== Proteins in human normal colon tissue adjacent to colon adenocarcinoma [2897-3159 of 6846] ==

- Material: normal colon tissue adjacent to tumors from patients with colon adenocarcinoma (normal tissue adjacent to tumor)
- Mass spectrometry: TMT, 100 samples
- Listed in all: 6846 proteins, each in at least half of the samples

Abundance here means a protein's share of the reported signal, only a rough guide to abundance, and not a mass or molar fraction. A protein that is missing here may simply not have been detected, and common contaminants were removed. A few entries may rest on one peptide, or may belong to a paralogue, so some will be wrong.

- GOSR1 – Golgi SNAP receptor complex member 1  37 ppm
- ACAP2 – Arf-GAP with coiled-coil, ANK repeat and PH domain-containing protein 2  36 ppm
- SEPHS1 – Selenide, water dikinase 1  36 ppm
- RBM17 – Splicing factor 45  36 ppm
- IKBKG – NF-kappa-B essential modulator  36 ppm
- TMEM165 – Putative divalent cation/proton antiporter TMEM165  36 ppm
- VPS36 – Vacuolar protein-sorting-associated protein 36  36 ppm
- TIAL1 – Nucleolysin TIAR  36 ppm
- CARS2 – Probable cysteine--tRNA ligase, mitochondrial  36 ppm
- EXOC5 – Exocyst complex component 5  36 ppm
- OGA – Protein O-GlcNAcase  36 ppm
- PPP2CB – Serine/threonine-protein phosphatase 2A catalytic subunit beta isoform  36 ppm
- FUCA2 – Plasma alpha-L-fucosidase  36 ppm
- MRPL16 – Large ribosomal subunit protein uL16m  36 ppm
- BAG1 – BAG family molecular chaperone regulator 1  36 ppm
- USP4 – Ubiquitin carboxyl-terminal hydrolase 4  36 ppm
- USH1C – Harmonin  36 ppm
- RNF20 – E3 ubiquitin-protein ligase BRE1A  36 ppm
- NUBPL – Iron-sulfur cluster transfer protein NUBPL  36 ppm
- MRPS6 – Small ribosomal subunit protein bS6m  36 ppm
- MAP2K3 – Dual specificity mitogen-activated protein kinase kinase 3  36 ppm
- NDUFA3 – NADH dehydrogenase [ubiquinone] 1 alpha subcomplex subunit 3  36 ppm
- PDS5A – Sister chromatid cohesion protein PDS5 homolog A  36 ppm
- CLIC2 – Chloride intracellular channel protein 2  36 ppm
- CYBC1 – Cytochrome b-245 chaperone 1  36 ppm
- MYG1 – MYG1 exonuclease  36 ppm
- CNPY3 – Protein canopy homolog 3  36 ppm
- CUL4A – Cullin-4A  36 ppm
- MDK – Midkine  36 ppm
- SAFB2 – Scaffold attachment factor B2  36 ppm
- ACYP2 – Acylphosphatase-2  36 ppm
- MAPK14 – Mitogen-activated protein kinase 14  36 ppm
- POLR2B – DNA-directed RNA polymerase II subunit RPB2  36 ppm
- HABP2 – Factor VII-activating protease  36 ppm
- COMMD4 – COMM domain-containing protein 4  36 ppm
- MRPL22 – Large ribosomal subunit protein uL22m  36 ppm
- COX17 – Cytochrome c oxidase copper chaperone  36 ppm
- MPC1 – Mitochondrial pyruvate carrier 1  36 ppm
- TRADD – Tumor necrosis factor receptor type 1-associated DEATH domain protein  36 ppm
- WAS – Actin nucleation-promoting factor WAS  36 ppm
- LSR – Lipolysis-stimulated lipoprotein receptor  36 ppm
- EXOC1 – Exocyst complex component 1  36 ppm
- COA7 – Cytochrome c oxidase assembly factor 7  36 ppm
- SELENOM – Selenoprotein M  36 ppm
- B4GALT1 – Beta-1,4-galactosyltransferase 1  36 ppm
- MEAK7 – MTOR-associated protein MEAK7  36 ppm
- LCMT1 – Leucine carboxyl methyltransferase 1  36 ppm
- MRPL21 – Large ribosomal subunit protein bL21m  36 ppm
- MTRES1 – Mitochondrial transcription rescue factor 1  36 ppm
- DDI2 – Protein DDI1 homolog 2  36 ppm
- NXN – Nucleoredoxin  35 ppm
- AUH – Methylglutaconyl-CoA hydratase, mitochondrial  35 ppm
- MPV17 – Mitochondrial inner membrane protein Mpv17  35 ppm
- COG3 – Conserved oligomeric Golgi complex subunit 3  35 ppm
- BPNT2 – Golgi-resident adenosine 3',5'-bisphosphate 3'-phosphatase  35 ppm
- MUC5AC – Mucin-5AC  35 ppm
- TRIP11 – Thyroid receptor-interacting protein 11  35 ppm
- P3H1 – Prolyl 3-hydroxylase 1  35 ppm
- DHRS1 – Dehydrogenase/reductase SDR family member 1  35 ppm
- RAB43 – Ras-related protein Rab-43  35 ppm
- NUP153 – Nuclear pore complex protein Nup153  35 ppm
- NFU1 – NFU1 iron-sulfur cluster scaffold homolog, mitochondrial  35 ppm
- NCBP1 – Nuclear cap-binding protein subunit 1  35 ppm
- SYK – Tyrosine-protein kinase SYK  35 ppm
- HDAC6 – Protein deacetylase HDAC6  35 ppm
- DIS3 – Exosome complex exonuclease RRP44  35 ppm
- EEFSEC – Selenocysteine-specific elongation factor  35 ppm
- MPP1 – 55 kDa erythrocyte membrane protein  35 ppm
- NCK2 – Cytoplasmic protein NCK2  35 ppm
- AKAP8 – A-kinase anchor protein 8  35 ppm
- USP6NL – USP6 N-terminal-like protein  35 ppm, found in 79 of 100
- MYO5B – Unconventional myosin-Vb  35 ppm
- ATP5MF – ATP synthase F(0) complex subunit f, mitochondrial  35 ppm, found in 93 of 100
- STRN3 – Striatin-3  35 ppm
- CARMIL1 – F-actin-uncapping protein LRRC16A  35 ppm
- RTN4IP1 – NAD(P)H oxidoreductase RTN4IP1, mitochondrial  35 ppm
- APPL2 – DCC-interacting protein 13-beta  35 ppm
- RHOT2 – Mitochondrial Rho GTPase 2  35 ppm
- UBXN6 – UBX domain-containing protein 6  35 ppm
- VPS50 – Syndetin  35 ppm
- GTF2F1 – General transcription factor IIF subunit 1  35 ppm
- CWC15 – Spliceosome-associated protein CWC15 homolog  35 ppm
- ANO6 – Anoctamin-6  35 ppm
- PRPSAP2 – Phosphoribosyl pyrophosphate synthase-associated protein 2  35 ppm
- GADD45GIP1 – Large ribosomal subunit protein mL64  35 ppm
- RAB3D – Ras-related protein Rab-3D  35 ppm
- MCMBP – Mini-chromosome maintenance complex-binding protein  35 ppm
- LSM12 – Protein LSM12  35 ppm
- UBE2O – (E3-independent) E2 ubiquitin-conjugating enzyme  35 ppm
- COMMD2 – COMM domain-containing protein 2  35 ppm
- MRPL20 – Large ribosomal subunit protein bL20m  35 ppm
- MX1 – Interferon-induced GTP-binding protein Mx1  35 ppm
- GPC4 – Glypican-4  35 ppm
- TXNDC9 – Thioredoxin domain-containing protein 9  35 ppm
- GMPR – GMP reductase 1  35 ppm
- CLYBL – Citramalyl-CoA lyase, mitochondrial  35 ppm
- EI24 – Etoposide-induced protein 2.4 homolog  35 ppm, found in 90 of 100
- CRYBG1 – Beta/gamma crystallin domain-containing protein 1  34 ppm
- SPG7 – Mitochondrial inner membrane m-AAA protease component paraplegin  34 ppm
- NBEAL2 – Neurobeachin-like protein 2  34 ppm
- GHITM – Growth hormone-inducible transmembrane protein  34 ppm
- MYO1F – Unconventional myosin-If  34 ppm
- LAMA3 – Laminin subunit alpha-3  34 ppm
- GRIPAP1 – GRIP1-associated protein 1  34 ppm
- SBSPON – Somatomedin-B and thrombospondin type-1 domain-containing protein  34 ppm
- RAP2B – Ras-related protein Rap-2b  34 ppm
- HLA-DPB1 – HLA class II histocompatibility antigen, DP beta 1 chain  34 ppm
- COX20 – Cytochrome c oxidase assembly protein COX20, mitochondrial  34 ppm, found in 95 of 100
- MRPL47 – Large ribosomal subunit protein uL29m  34 ppm
- BAG5 – BAG family molecular chaperone regulator 5  34 ppm
- TNS2 – Tensin-2  34 ppm
- TARDBP – TAR DNA-binding protein 43  34 ppm
- NUMB – Protein numb homolog  34 ppm
- GSTZ1 – Maleylacetoacetate isomerase  34 ppm
- MRPS31 – Small ribosomal subunit protein mS31  34 ppm
- ALDH1L2 – Mitochondrial 10-formyltetrahydrofolate dehydrogenase  34 ppm
- CD38 – ADP-ribosyl cyclase/cyclic ADP-ribose hydrolase 1  34 ppm
- CELF2 – CUGBP Elav-like family member 2  34 ppm
- ACE – Angiotensin-converting enzyme  34 ppm, found in 87 of 100
- PES1 – Pescadillo homolog  34 ppm
- PIGT – GPI-anchor transamidase component PIGT  34 ppm
- TSPAN1 – Tetraspanin-1  34 ppm
- AKAP1 – A-kinase anchor protein 1, mitochondrial  34 ppm
- KIAA1217 – Sickle tail protein homolog  34 ppm
- BECN1 – Beclin-1  34 ppm
- ALG5 – Dolichyl-phosphate beta-glucosyltransferase  34 ppm
- UROD – Uroporphyrinogen decarboxylase  34 ppm
- EMC2 – ER membrane protein complex subunit 2  34 ppm
- CLDN4 – Claudin-4  34 ppm, found in 91 of 100
- SPINT1 – Kunitz-type protease inhibitor 1  34 ppm
- TMEM87A – Transmembrane protein 87A  34 ppm
- NUDCD2 – NudC domain-containing protein 2  34 ppm
- COG5 – Conserved oligomeric Golgi complex subunit 5  34 ppm
- RAB8B – Ras-related protein Rab-8B  34 ppm
- GIT2 – ARF GTPase-activating protein GIT2  34 ppm
- MPRIP – Myosin phosphatase Rho-interacting protein  34 ppm
- TSPAN6 – Tetraspanin-6  34 ppm
- LAMTOR2 – Ragulator complex protein LAMTOR2  34 ppm
- RDH13 – Retinol dehydrogenase 13  34 ppm
- TBCD – Tubulin-specific chaperone D  34 ppm
- GPHN – Gephyrin  34 ppm
- STAT2 – Signal transducer and activator of transcription 2  34 ppm
- CERS6 – Ceramide synthase 6  34 ppm
- KDM1A – Lysine-specific histone demethylase 1A  34 ppm
- HPCAL1 – Hippocalcin-like protein 1  34 ppm
- PTN – Pleiotrophin  34 ppm
- STK10 – Serine/threonine-protein kinase 10  34 ppm
- ALOX5 – Polyunsaturated fatty acid 5-lipoxygenase  34 ppm
- ADPRS – ADP-ribosylhydrolase ARH3  34 ppm
- RAB32 – Ras-related protein Rab-32  34 ppm
- SRPK1 – SRSF protein kinase 1  34 ppm
- ATG7 – Ubiquitin-like modifier-activating enzyme ATG7  34 ppm
- PCK1 – Phosphoenolpyruvate carboxykinase, cytosolic [GTP]  34 ppm
- ACSL4 – Long-chain-fatty-acid--CoA ligase 4  34 ppm
- TOMM34 – Mitochondrial import receptor subunit TOM34  34 ppm
- YY1 – Transcriptional repressor protein YY1  34 ppm
- FYCO1 – FYVE and coiled-coil domain-containing protein 1  34 ppm
- PPM1F – Protein phosphatase 1F  34 ppm
- MRPL24 – Large ribosomal subunit protein uL24m  34 ppm
- NUP133 – Nuclear pore complex protein Nup133  34 ppm
- YLPM1 – YLP motif-containing protein 1  34 ppm
- EHMT2 – Histone-lysine N-methyltransferase EHMT2  34 ppm
- MFF – Mitochondrial fission factor  34 ppm
- LUZP1 – Leucine zipper protein 1  34 ppm
- PPP1CC – Serine/threonine-protein phosphatase PP1-gamma catalytic subunit  34 ppm
- EXOSC10 – Exosome complex component 10  34 ppm
- IPO4 – Importin-4  33 ppm
- PODXL – Podocalyxin  33 ppm
- GBF1 – Golgi-specific brefeldin A-resistance guanine nucleotide exchange factor 1  33 ppm
- SCYL2 – SCY1-like protein 2  33 ppm
- CDC42BPB – Serine/threonine-protein kinase MRCK beta  33 ppm
- ADNP – Activity-dependent neuroprotector homeobox protein  33 ppm
- PFDN4 – Prefoldin subunit 4  33 ppm
- PPP6R3 – Serine/threonine-protein phosphatase 6 regulatory subunit 3  33 ppm
- NUDCD1 – NudC domain-containing protein 1  33 ppm
- VPS28 – Vacuolar protein sorting-associated protein 28 homolog  33 ppm
- RETREG3 – Reticulophagy regulator 3  33 ppm
- NUDT2 – Bis(5'-nucleosyl)-tetraphosphatase [asymmetrical]  33 ppm
- CAB39L – Calcium-binding protein 39-like  33 ppm
- TSNAX – Translin-associated protein X  33 ppm
- ANTXR2 – Anthrax toxin receptor 2  33 ppm
- RAPH1 – Ras-associated and pleckstrin homology domains-containing protein 1  33 ppm, found in 88 of 100
- S100B – Protein S100-B  33 ppm
- EGFR – Epidermal growth factor receptor  33 ppm
- HSPA12B – Heat shock 70 kDa protein 12B  33 ppm
- NAA10 – N-alpha-acetyltransferase 10  33 ppm
- COPS7A – COP9 signalosome complex subunit 7a  33 ppm
- POLDIP3 – Polymerase delta-interacting protein 3  33 ppm
- PC – Pyruvate carboxylase, mitochondrial  33 ppm
- MRPL53 – Large ribosomal subunit protein mL53  33 ppm
- BTF3L4 – Transcription factor BTF3 homolog 4  33 ppm
- MFN2 – Mitofusin-2  33 ppm
- ARHGEF2 – Rho guanine nucleotide exchange factor 2  33 ppm
- GOLPH3L – Golgi phosphoprotein 3-like  33 ppm
- TBL3 – Transducin beta-like protein 3  33 ppm
- ARHGAP25 – Rho GTPase-activating protein 25  33 ppm
- PPIG – Peptidyl-prolyl cis-trans isomerase G  33 ppm
- ZC3H14 – Zinc finger CCCH domain-containing protein 14  33 ppm
- AQP8 – Aquaporin-8  33 ppm, found in 87 of 100
- OTULINL – Inactive ubiquitin thioesterase OTULINL  33 ppm
- CRELD2 – Protein disulfide isomerase CRELD2  33 ppm
- NPEPL1 – Probable aminopeptidase NPEPL1  33 ppm
- WBP2 – WW domain-binding protein 2  33 ppm
- ABCC3 – ATP-binding cassette sub-family C member 3  33 ppm
- SYVN1 – E3 ubiquitin-protein ligase synoviolin  33 ppm
- TRIM56 – E3 ubiquitin-protein ligase TRIM56  33 ppm
- GTF2F2 – General transcription factor IIF subunit 2  33 ppm
- ARFGEF1 – Brefeldin A-inhibited guanine nucleotide-exchange protein 1  33 ppm
- DTNA – Dystrobrevin alpha  33 ppm
- MYO1G – Unconventional myosin-Ig  33 ppm
- TMEM119 – Transmembrane protein 119  33 ppm, found in 95 of 100
- GRSF1 – G-rich sequence factor 1  32 ppm
- POLDIP2 – Polymerase delta-interacting protein 2  32 ppm
- SNTB1 – Beta-1-syntrophin  32 ppm
- PTRHD1 – Putative peptidyl-tRNA hydrolase PTRHD1  32 ppm
- GNAI1 – Guanine nucleotide-binding protein G(i) subunit alpha-1  32 ppm
- CCDC93 – Coiled-coil domain-containing protein 93  32 ppm
- HGH1 – Protein HGH1 homolog  32 ppm
- NMI – N-myc-interactor  32 ppm
- MICU1 – Calcium uptake protein 1, mitochondrial  32 ppm
- F9 – Coagulation factor IX  32 ppm
- SREK1 – Splicing regulatory glutamine/lysine-rich protein 1  32 ppm
- YTHDF3 – YTH domain-containing family protein 3  32 ppm
- USP24 – Ubiquitin carboxyl-terminal hydrolase 24  32 ppm
- WDR5 – WD repeat-containing protein 5  32 ppm
- HIP1R – Huntingtin-interacting protein 1-related protein  32 ppm
- LRATD2 – Protein LRATD2  32 ppm
- DDX19A – ATP-dependent RNA helicase DDX19A  32 ppm
- POLR1A – DNA-directed RNA polymerase I subunit RPA1  32 ppm
- SYTL2 – Synaptotagmin-like protein 2  32 ppm
- TUBB2B – Tubulin beta-2B chain  32 ppm
- ADISSP – Adipose-secreted signaling protein  32 ppm
- SLC35F6 – Solute carrier family 35 member F6  32 ppm
- PTGR3 – Prostaglandin reductase 3  32 ppm
- SPARC – SPARC  32 ppm
- CENPV – Centromere protein V  32 ppm
- DOP1B – Protein DOP1B  32 ppm
- MVD – Diphosphomevalonate decarboxylase  32 ppm
- UBQLN1 – Ubiquilin-1  32 ppm
- PGGT1B – Geranylgeranyl transferase type-1 subunit beta  32 ppm
- VPS4A – Vacuolar protein sorting-associated protein 4A  32 ppm
- AKAP9 – A-kinase anchor protein 9  32 ppm
- TRIM3 – Tripartite motif-containing protein 3  32 ppm
- CRELD1 – Protein disulfide isomerase CRELD1  32 ppm
- ZFR – Zinc finger RNA-binding protein  32 ppm
- CLIP2 – CAP-Gly domain-containing linker protein 2  32 ppm
- ECE1 – Endothelin-converting enzyme 1  32 ppm
- PIGS – GPI-anchor transamidase component PIGS  32 ppm
- FLAD1 – FAD synthase  32 ppm
- MRPL41 – Large ribosomal subunit protein mL41  32 ppm
- NRP2 – Neuropilin-2  32 ppm
- ENSG00000211685  32 ppm, found in 94 of 100
- CTSH – Pro-cathepsin H  32 ppm
- NDUFA11 – NADH dehydrogenase [ubiquinone] 1 alpha subcomplex subunit 11  32 ppm
- VWA8 – von Willebrand factor A domain-containing protein 8  32 ppm
- MRI1 – Methylthioribose-1-phosphate isomerase  32 ppm
- CBFB – Core-binding factor subunit beta  32 ppm
- NFS1 – Cysteine desulfurase  32 ppm
- CLPB – Mitochondrial disaggregase  32 ppm
- RARS2 – Probable arginine--tRNA ligase, mitochondrial  32 ppm
- LIG3 – DNA ligase 3  32 ppm
- PUDP – Pseudouridine-5'-phosphatase  32 ppm
- NT5C2 – Cytosolic purine 5'-nucleotidase  32 ppm